== Rattus norvegicus Entpd2 – Ectonucleoside triphosphate diphosphohydrolase 2 ==

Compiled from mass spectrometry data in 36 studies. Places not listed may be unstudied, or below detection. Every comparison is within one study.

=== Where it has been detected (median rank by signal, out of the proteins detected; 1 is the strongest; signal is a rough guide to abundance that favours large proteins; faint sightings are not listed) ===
- astrocytes  #400 of 780 (1 study)
- spleen  #900 of 2600 (1 study)
- testis  #1200 of 3000 (4 studies, 900 to 1800)
- cochlea  #1100 of 2000 (1 study)
- skeletal muscle  #1300 of 2600 (2 studies, 1100 to 1500)
- submandibular gland  #1800 of 4700 (1 study)
- heart  #1800 of 4600 (5 studies, 870 to 2500)
- prostate  #1700 of 3900 (1 study)
- trigeminal ganglion  #2100 of 4800 (1 study)
- medial amygdala  #2000 of 4500 (1 study)
- hippocampus  #2300 of 5200 (4 studies, 2200 to 3100)
- kidney  #2300 of 5100 (5 studies, 1100 to 5100)
- spinal cord  #2500 of 5500 (4 studies, 1700 to 3000)
- Sertoli cells  #2300 of 4400 (1 study)
- brain  #2000 of 3000 (6 studies, 1400 to 2500)
- heart left ventricle  #2400 of 3900 (1 study)
- left ventricle  #2900 of 5400 (1 study)
- neurointermediate lobe of pituitary  #3400 of 7800 (1 study)
- right ventricle  #2900 of 5300 (1 study)
- kidney tubules  #3200 of 5900 (1 study)
- spermatocytes  #2700 of 4300 (1 study)
- right atrium  #3400 of 5700 (1 study)
- cultured neuronal cells  #3700 of 6300 (1 study)
- glomerulus  #3700 of 6200 (1 study)
- cortical neurons  #3200 of 4700 (1 study)
- left atrium  #3600 of 5600 (1 study)
- frontal cortex  #3900 of 5800 (2 studies, 3200 to 4600)

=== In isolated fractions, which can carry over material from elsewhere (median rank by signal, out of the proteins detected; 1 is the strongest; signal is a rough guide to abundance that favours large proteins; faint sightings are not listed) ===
- cortical neurons, cell surface  #87 of 830 (1 study)

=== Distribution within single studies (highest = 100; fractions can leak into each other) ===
- heart 100, spleen 91, testis 88, skeletal muscle 52, down to kidney 29
- skeletal muscle 100, testis 91, kidney 63, lung 29
- microvascular fragment spheroids 100

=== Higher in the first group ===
- hypoxia-ischemia with placebo vs sham surgery, in right brain hemisphere of postnatal day 7 Wistar rat pups: 2.3x (n=12)
- NHE6 knockout vs wild type, in hippocampus of young (1.5-month-old) male rats: 1.3x (n=7)
- NHE6 knockout vs wild type, in hippocampus of 8.5-month-old male rats: 1.8x (n=7)

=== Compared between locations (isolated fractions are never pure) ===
- C6 glioma cells vs astrocytes, in Rattus norvegicus: quantified only in Astrocytes alone (n=11)
- kidney vs liver, in Rattus norvegicus: quantified only in kidney (n=3)
- liver vs brain, in Rattus norvegicus: quantified only in brain (n=8, technical repeats)
- lung vs kidney, in Rattus norvegicus: 2x lower (n=4)
- leg muscle vs kidney, in Rattus norvegicus: 1.7x higher (n=4)
- testis vs liver, both fresh frozen, in Rattus norvegicus: quantified only in testis frozen (n=4)